Gallus gallus Charged multivesicular body protein 6 (CHMP6)

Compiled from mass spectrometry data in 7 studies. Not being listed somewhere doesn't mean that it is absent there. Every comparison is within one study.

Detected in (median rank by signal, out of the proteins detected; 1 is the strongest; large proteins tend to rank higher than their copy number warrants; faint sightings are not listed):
  brain | no. 1100 of 6300 (1 study)
  DT40 cells | no. 1800 of 5100 (2 studies, 1400 to 2300)
  midbrain | no. 2200 of 5800 (1 study)
  DF-1 cells | no. 1700 of 2800 (1 study)
  DF-1 cells (Gallus gallus with Infectious bursal disease virus) | no. 1800 of 2900 (1 study)
  liver | no. 2500 of 5300 (1 study)

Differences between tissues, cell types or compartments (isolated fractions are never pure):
  Gallus gallus embryo cells; migrasomes (collagen) vs cell body: 2.4-fold higher (n=3)
  Gallus gallus embryo cells; migrasomes (trypsin) vs cell body: 2.2-fold higher (n=2)